# 3-ketoacyl-CoA thiolase, peroxisomal (acaa1) in Danio rerio

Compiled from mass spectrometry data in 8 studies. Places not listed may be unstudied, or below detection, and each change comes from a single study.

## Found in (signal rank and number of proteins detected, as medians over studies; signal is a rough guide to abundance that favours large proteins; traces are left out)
* liver [#130 of 3000 (2 studies, 82 to 170)]
* gut [#280 of 480 (1 study)]
* sperm [#1200 of 4700 (1 study)]
* ventricle [#1200 of 5000 (1 study)]
* atrium [#1300 of 5300 (1 study)]
* gastrointestinal tract [#970 of 1700 (1 study)]
* PAC2 cells [#2400 of 6400 (1 study)]
* larval trunk [#2600 of 6800 (1 study)]

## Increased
* day 14 (stationary phase) vs day 8 (exponential phase) — zebrafish PAC2 embryonic cell line cultured cells — 1.5x (n=4)